## PE 18:1_18:2

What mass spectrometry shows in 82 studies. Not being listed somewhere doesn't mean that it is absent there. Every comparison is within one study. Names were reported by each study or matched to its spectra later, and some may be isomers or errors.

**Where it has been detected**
  blood plasma (Homo sapiens) — 10 studies
  liver (Mus musculus) — 8 studies
  blood plasma (Mus musculus) — 6 studies
  heart (Mus musculus) — 4 studies
  MIA PaCa-2 cells (Homo sapiens) — 3 studies
  blood serum (Homo sapiens) — 2 studies
  A549 cells (Homo sapiens) — 2 studies
  left ventricle (Homo sapiens) — 2 studies
  MDA-MB-231 cells (Homo sapiens) — 2 studies
  PANC-1 cells (Homo sapiens) — 2 studies
  Hep3B cells (Homo sapiens) — 2 studies
  brain (Mus musculus) — 2 studies
  ear skin (Mus musculus) — 2 studies
  feces (Mus musculus) — 2 studies
  bone marrow-derived macrophages (Mus musculus) — 2 studies
  basal ganglia (Mus musculus) — 2 studies
  cerebellum (Mus musculus) — 2 studies
  cerebral cortex (Mus musculus) — 2 studies
  hippocampus (Mus musculus) — 2 studies
  hypothalamus (Mus musculus) — 2 studies
  medulla (Mus musculus) — 2 studies
  midbrain (Mus musculus) — 2 studies
  olfactory bulb (Mus musculus) — 2 studies
  pons (Mus musculus) — 2 studies
  thalamus (Mus musculus) — 2 studies
  CD8+ T cells (Mus musculus) — 2 studies
  right ventricle (Ovis aries) — 2 studies
  aerial parts (Arabidopsis thaliana) — 1 study
  shoot (Arabidopsis thaliana) — 1 study
  1771 cells (Canis lupus familiaris) — 1 study
  Abram cells (Canis lupus familiaris) — 1 study
  Angus cells (Canis lupus familiaris) — 1 study
  Bliley cells (Canis lupus familiaris) — 1 study
  C2 cells (Canis lupus familiaris) — 1 study
  CML10C2 cells (Canis lupus familiaris) — 1 study
  CML6M cells (Canis lupus familiaris) — 1 study
  CMT12 cells (Canis lupus familiaris) — 1 study
  CMT27 cells (Canis lupus familiaris) — 1 study
  CTAC cells (Canis lupus familiaris) — 1 study
  Cindy-HSA cells (Canis lupus familiaris) — 1 study
  D17 cells (Canis lupus familiaris) — 1 study
  DH82 cells (Canis lupus familiaris) — 1 study
  Den-HSA cells (Canis lupus familiaris) — 1 study
  Gracie cells (Canis lupus familiaris) — 1 study
  HMPOS cells (Canis lupus familiaris) — 1 study
  Jones cells (Canis lupus familiaris) — 1 study
  Kinsey cells (Canis lupus familiaris) — 1 study
  McKinley cells (Canis lupus familiaris) — 1 study
  Moresco cells (Canis lupus familiaris) — 1 study
  Nike cells (Canis lupus familiaris) — 1 study
  OS24 cells (Canis lupus familiaris) — 1 study
  OSA8 cells (Canis lupus familiaris) — 1 study
  PARKS cells (Canis lupus familiaris) — 1 study
  SB cells (Canis lupus familiaris) — 1 study
  STSA-1 cells (Canis lupus familiaris) — 1 study
  Tyler1 cells (Canis lupus familiaris) — 1 study
  Tyler2 cells (Canis lupus familiaris) — 1 study
  Yamane cells (Canis lupus familiaris) — 1 study
  skeletal muscle (Danio rerio) — 1 study
  head (Drosophila melanogaster) — 1 study
  whole body (Haemonchus contortus) — 1 study
  HEK293 cells (Homo sapiens) — 1 study
  dried blood spots (Homo sapiens) — 1 study
  iPSC-derived cardiomyocytes (Homo sapiens) — 1 study
  tongue (Homo sapiens) — 1 study
  dedifferentiated liposarcoma cells (Homo sapiens) — 1 study
  breast milk (Homo sapiens) — 1 study
  stool (Homo sapiens) — 1 study
  A375 cells (Homo sapiens) — 1 study
  A549 cells (Homo sapiens with Rickettsia parkeri) — 1 study
  feces (Homo sapiens) — 1 study
  HCT116 spheroids (Homo sapiens) — 1 study
  HT-29 spheroids (Homo sapiens) — 1 study
  aortic valve (Homo sapiens) — 1 study
  MCF-7 cells (Homo sapiens) — 1 study
  T-47D cells (Homo sapiens) — 1 study
  blood (Homo sapiens) — 1 study
  RCC4 cells (Homo sapiens) — 1 study
  HT-1080 cells (Homo sapiens) — 1 study
  glioblastoma stem cells (Homo sapiens) — 1 study
  adrenal gland (Mus musculus) — 1 study
  brown adipose tissue (Mus musculus) — 1 study
  eye (Mus musculus) — 1 study
  kidney (Mus musculus) — 1 study
  skeletal muscle (Mus musculus) — 1 study
  small intestine (Mus musculus) — 1 study
  testis (Mus musculus) — 1 study
  white adipose tissue (Mus musculus) — 1 study
  cecal contents (Mus musculus) — 1 study
  cecal contents (Mus musculus with Clostridioides difficile) — 1 study
  retina (Mus musculus) — 1 study
  embryonic fibroblasts (Mus musculus) — 1 study
  lung airways (Mus musculus) — 1 study
  lung (Mus musculus) — 1 study
  lung (Mus musculus with Mycobacterium tuberculosis) — 1 study
  adipose tissue (Mus musculus) — 1 study
  inguinal adipose tissue (Mus musculus) — 1 study
  perigonadal adipose tissue (Mus musculus) — 1 study
  KPC cells (Mus musculus) — 1 study
  tumor allograft (Mus musculus) — 1 study
  bone marrow myeloid cells (Mus musculus) — 1 study
  blood serum (Mus musculus) — 1 study
  heart ventricle (Mus musculus) — 1 study
  liver tumor (Mus musculus) — 1 study
  spleen (Myotis lucifugus) — 1 study
  spleen (Myotis lucifugus with Pseudogymnoascus destructans) — 1 study
  white adipose tissue (Myotis lucifugus) — 1 study
  aerial parts (Oryza sativa) — 1 study
  blood serum (Rattus norvegicus) — 1 study
  gastrocnemius muscle (Rattus norvegicus) — 1 study
  heart (Rattus norvegicus) — 1 study
  kidney (Rattus norvegicus) — 1 study
  lung (Rattus norvegicus) — 1 study
  liver (Rattus norvegicus) — 1 study
  brown adipose tissue (Rattus norvegicus) — 1 study
  white adipose tissue (Rattus norvegicus) — 1 study
  aerial parts (Solanum melongena) — 1 study

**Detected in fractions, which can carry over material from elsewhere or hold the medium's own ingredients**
  SK-MEL-28 cells, extracellular vesicles (Homo sapiens) — 1 study
  heart, mitochondria (Mus musculus) — 1 study
  skeletal muscle, mitochondria (Mus musculus) — 1 study
  kidney cortex, mitochondria (Rattus norvegicus) — 1 study

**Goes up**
  blood plasma of adult male FVB/NJ mice; streptozotocin-induced diabetes (16 weeks) vs non-diabetic vehicle: 2.1-fold (n=6)
  serum of adult people; Crohn disease vs non-IBD controls: 1.6-fold (n=20)
  bone marrow-derived macrophages from male C57BL/6J mice; acetylated LDL preload vs untreated: 4.7-fold (n=4)
  bone marrow-derived macrophages from male C57BL/6J mice; TLR2 ligand (48 h) vs untreated: 4.2-fold (n=4)
  bone marrow-derived macrophages from male C57BL/6J mice; TLR4 ligand (48 h) vs untreated: 1.7-fold (n=4)
  bone marrow-derived macrophages from male C57BL/6J mice; TLR7 ligand (48 h) vs untreated: 5.3-fold (n=4); this study has 4 more such comparisons
  bone marrow-derived macrophages differentiated in culture from C57BL/6J mice; TLR2 ligand (24 h) vs untreated: 1.6-fold (n=4)
  bone marrow-derived macrophages differentiated in culture from C57BL/6J mice; TLR7 ligand (24 h) vs untreated: 1.8-fold (n=4)
  bone marrow-derived macrophages differentiated in culture from C57BL/6J mice; TLR9 ligand (24 h) vs untreated: 1.8-fold (n=4)
  bone marrow-derived macrophages differentiated in culture from C57BL/6J mice; TLR2 ligand (48 h) vs untreated: 3.1-fold (n=4); this study has 3 more such comparisons
  bone marrow-derived macrophages from C57BL/6J mice; TLR2 ligand (48 h) vs untreated, wild type: 2.7-fold (n=4)
  bone marrow-derived macrophages from C57BL/6J mice; TLR2 ligand (48 h) vs untreated, TRIF knockout: 2.5-fold (n=4)
  bone marrow-derived macrophages from C57BL/6J mice; TLR3 ligand (48 h) vs untreated, TRIF knockout: 2.1-fold (n=4)
  bone marrow-derived macrophages from C57BL/6J mice; TLR4 ligand (48 h) vs untreated, TRIF knockout: 2.4-fold (n=3)
  bone marrow-derived macrophages from C57BL/6J mice; TLR2 ligand (48 h) vs untreated: 2.5-fold (n=4)
  bone marrow-derived macrophages from C57BL/6J mice; TLR4 ligand (48 h) vs untreated: 2.1-fold (n=4)
  bone marrow-derived macrophages from C57BL/6J mice; TLR7 ligand (48 h) vs untreated: 2.1-fold (n=4)
  bone marrow-derived macrophages from C57BL/6J mice; TLR9 ligand (48 h) vs untreated: 2.3-fold (n=4)
  bone marrow-derived macrophages from C57BL/6J mice, wild-type; interferon-gamma vs untreated: 1.5-fold (n=4)
  bone marrow-derived macrophages from C57BL/6J mice, wild-type; TLR4 ligand vs untreated: 1.7-fold (n=4)
  bone marrow-derived macrophages from C57BL/6J mice, wild-type; TLR4 ligand plus interferon-gamma vs untreated: 1.7-fold (n=4)
  bone marrow-derived macrophages from C57BL/6J mice, IFNAR knockout; interferon-gamma vs untreated, in IFNAR knockout cells: 3.1-fold (n=4); this study has 2 more such comparisons
  bone marrow-derived macrophages from mice; LPS plus IFNγ vs untreated: 5.8-fold (n=4)
  brain of 8-10 week old male C57BL/6J mice; Fads2 knockout vs wild type: 3.1-fold (n=3)
  breast milk of lactating women; 3 months after delivery vs at delivery: 1.9-fold (n=44)
  brown adipose tissue of 8-10 week old male C57BL/6J mice; Fads2 knockout vs wild type: 2-fold (n=3)
  activated OT-I CD8+ T cells from mice expanded in culture; phosphoethanolamine (1 day) vs control medium: 4.8-fold (n=5)
  activated OT-I CD8+ T cells from mice expanded in culture; phosphoethanolamine (3 days) vs control medium: 3.6-fold (n=5)
  activated OT-I CD8+ T cells from mice expanded in culture; phosphoethanolamine (5 days) vs control medium: 3.6-fold (n=5)
  ear skin of 8-10 week old male C57BL/6J mice; Fads2 knockout vs wild type: 1.6-fold (n=3)
  eye of 8-10 week old male C57BL/6J mice; Fads2 knockout vs wild type: 2.7-fold (n=3)
  human RKI1 patient-derived glioblastoma stem cells; CMPD1 (25 µM, 14 days) persister cells vs untreated parent cells: 5.1-fold (n=3)
  hearts (ventricles) of adult male FVB/N mice; swim training (4 weeks) vs non-swimming: 1.6-fold (n=6)
  hearts of seven-month-old male mice on a high-fat diet, fasted 24 h; VLCAD knockout vs wild type, both on high-fat diet and fasted: 1.6-fold (n=10)
  kidney of 8-10 week old male C57BL/6J mice; Fads2 knockout vs wild type: 2.4-fold (n=3)
  liver of 8-10 week old male C57BL/6J mice; Fads2 knockout vs wild type: 1.8-fold (n=3)
  right ventricle heart tissue of near-term fetal and newborn sheep; newborn (day of birth) vs near-term fetus (gestational day 142): 2.7-fold (n=7)
  skeletal muscle of 8-10 week old male C57BL/6J mice; Fads2 knockout vs wild type: 2.7-fold (n=3)
  human T-47D breast cancer cells; palbociclib (200 nM, 7 days) vs DMSO: 1.9-fold (n=4)
  human T-47D breast cancer cells; giredestrant plus palbociclib (7 days) vs DMSO: 1.9-fold (n=4)
  testis of 8-10 week old male C57BL/6J mice; Fads2 knockout vs wild type: 15-fold (n=3)
  ventricles of approximately 20-week-old female FVB/N mice; caPI3K transgene (homozygous) vs non-transgenic, females: 1.7-fold (n=12)
  ventricles of approximately 20-week-old male FVB/N mice; caPI3K transgene (homozygous) vs non-transgenic, males: 1.6-fold (n=8)

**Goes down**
  blood plasma of adult male FVB/N mice; swim training (4 weeks) vs non-swimming: 1.5-fold (n=6)
  blood plasma of 26-week-old female mice; alkylglycerol diet vs standard chow, in dilated cardiomyopathy: 2.2-fold (n=7)
  blood plasma of 26-week-old female mice; alkylglycerol diet vs standard chow, in non-transgenic mice: 2.2-fold (n=11)
  blood plasma of 26-week-old male mice; alkylglycerol diet vs standard chow, in dilated cardiomyopathy: 2.5-fold (n=8)
  blood plasma of adult human donors; diabetic kidney disease vs healthy control: 1.6-fold (n=15)
  bone marrow-derived macrophages differentiated in culture from C57BL/6J mice; TLR3 ligand (24 h) vs untreated: 1.8-fold (n=4)
  bone marrow-derived macrophages differentiated in culture from C57BL/6J mice; TLR3 ligand (48 h) vs untreated: 2.5-fold (n=4)
  bone marrow-derived macrophages from C57BL/6J mice; TLR3 ligand (48 h) vs untreated, wild type: 1.9-fold (n=3)
  bone marrow-derived macrophages from C57BL/6J mice; TLR3 ligand (48 h) vs untreated: 1.6-fold (n=4)
  human MDA-MB-231 breast cancer cells; Zeb1 stable knockdown vs shCtrl control: 3-fold (n=9)